Solute carrier family 25 member 33 (Slc25a33), Mus musculus [Q3TZX3]

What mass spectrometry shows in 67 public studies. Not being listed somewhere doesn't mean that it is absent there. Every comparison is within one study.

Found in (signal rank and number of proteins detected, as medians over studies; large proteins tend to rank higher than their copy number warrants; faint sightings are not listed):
- NSC-34 cells — #1200 of 6300 (1 study)
- Neuro-2a cells — #1400 of 6900 (3 studies, 1000 to 2900)
- cortex — #2300 of 6700 (1 study)
- retina — #1900 of 4600 (8 studies, middle half 1700 to 2200)
- brown adipose tissue — #2800 of 6300 (2 studies, 2500 to 3200)
- cardiomyocytes — #2700 of 5500 (1 study)
- testis — #3100 of 7200 (1 study)
- hippocampus — #3000 of 6000 (6 studies, 2100 to 4000)
- adipose tissue — #3300 of 6500 (1 study)
- kidney tubules — #3100 of 5600 (1 study)
- microglia — #3800 of 8500 (2 studies, 2800 to 4800)
- neural retina — #3500 of 6200 (2 studies)
- MEF cells — #3400 of 5100 (1 study)
- embryonic fibroblasts — #4000 of 7000 (2 studies, 3100 to 4900)
- striatum — #4500 of 8300 (2 studies, 4200 to 4700)
- hepatocytes — #4400 of 7100 (2 studies, 4300 to 4500)
- brain — #4600 of 7500 (7 studies, 900 to 5900)
- cerebral cortex — #4500 of 6900 (2 studies, 4000 to 4900)
- cerebellum — #4600 of 7000 (2 studies)
- brain endothelial cells — #4800 of 7200 (1 study)
- liver — #4800 of 7100 (5 studies, 3100 to 6600)
- hepatoma cells — #5400 of 8600 (1 study)
- spinal cord macrophages — #5500 of 8400 (1 study)
- thalamus — #5700 of 8800 (1 study)
- subcutaneous adipose tissue — #5700 of 8700 (1 study)
- visceral adipose tissue — #5900 of 8700 (1 study)

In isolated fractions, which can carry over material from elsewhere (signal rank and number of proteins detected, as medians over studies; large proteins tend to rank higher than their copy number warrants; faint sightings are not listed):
- retina, membranes — #870 of 4200 (1 study)
- heart, mitochondria — #820 of 3000 (1 study)

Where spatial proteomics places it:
- mitochondrion — liver

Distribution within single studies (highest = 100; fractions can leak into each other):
- fractions of 4T1 cells: blebbisomes 100, motile vesicles 78, 2800 g pellet 16, large extracellular vesicles 6, down to small extracellular vesicles 3

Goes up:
- primary B cells from mouse lymph nodes | activated vs naive | quantified only in Activated control (n=3)
- CD19+ B cells sorted from lymph nodes of adult C57BL/6 mice | LPS and IL-4 (24 h) vs naive | quantified only in LPS + IL-4 (n=3)
- B cells purified from lymph nodes of adult C57BL/6 mice | anti-IgM + anti-CD40 (40 h) vs naive | quantified only in IgM + CD40 (n=3)
- B cells purified from lymph nodes of adult C57BL/6 mice | anti-IgM + anti-CD40 + IL-4 (40 h) vs naive | quantified only in IgM + CD40 + IL-4 (n=3)
- membrane fraction of bone marrow cells from INR leukemic mice cultured ex vivo | methyl beta-cyclodextrin (24 h) vs vehicle | 1.6-fold (n=3)
- brain of C57BL/6J mice | 4 weeks vs 1 week of age | 2-fold (n=9)
- brown adipose tissue of adult mice | germline Ucp1 knockout vs wild type | 1.6-fold (n=8)
- primary CD4+ T cells from mice transduced with an empty vector | CD3/CD28 activation for 24 h vs non-stimulated, empty vector | 3.6-fold (n=4)
- primary CD4+ T cells from mice transduced with an empty vector | CD3/CD28 activation for 48 h vs non-stimulated, empty vector | 4.3-fold (n=4)
- CD8+ T cells from wild-type mice | CD3/CD28 stimulation for 48 h vs not stimulated, Foxk1 knockout | 3-fold (n=4)
- mouse embryonic fibroblasts and early iPSC colonies during reprogramming with Yamanaka factors | CYLD-deficient vs wild-type, day 3 of reprogramming | 1.6-fold (n=3)
- mouse embryonic fibroblasts and early iPSC colonies during reprogramming with Yamanaka factors | CYLD-deficient vs wild-type, day 4 of reprogramming | 1.8-fold (n=3)
- mouse embryonic fibroblasts and early iPSC colonies during reprogramming with Yamanaka factors | day 3 vs day 0 of reprogramming, CYLD-deficient | 1.7-fold (n=3)
- ultrapure mitochondria isolated from liver of adult male C57BL/6N mice on a chow diet | IMT vs vehicle, both on a chow diet | 2-fold (n=3)
- ultrapure mitochondria isolated from liver of adult male C57BL/6N mice on a high-fat diet | IMT vs vehicle, both on a high-fat diet | 3.4-fold (n=3)
- liver of mice | liver-specific Lonp1 knockout vs wild type | 5.3-fold (n=3)

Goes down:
- brown adipose tissue of mice | Emc3 knockout vs floxed control | 2.4-fold (n=3)
- mouse embryonic stem cell-derived gastruloids | 120 h vs 0 h | 1.6-fold (n=3)
- hippocampus of 10-week-old male mice | CMTR1 conditional knockout (Emx1-Cre) vs wild type | 1.5-fold (n=4)

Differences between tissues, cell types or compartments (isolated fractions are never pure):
- extracellular vesicles from mouse 4T1 breast cancer cells | MoVes vs small EVs | 33-fold higher (n=3)
- extracellular vesicles from mouse 4T1 breast cancer cells | MoVes vs large EVs | 12-fold higher (n=3)
- Mus musculus | outer nuclear layer vs photoreceptor segments, in control mice | 9.4-fold lower (n=6)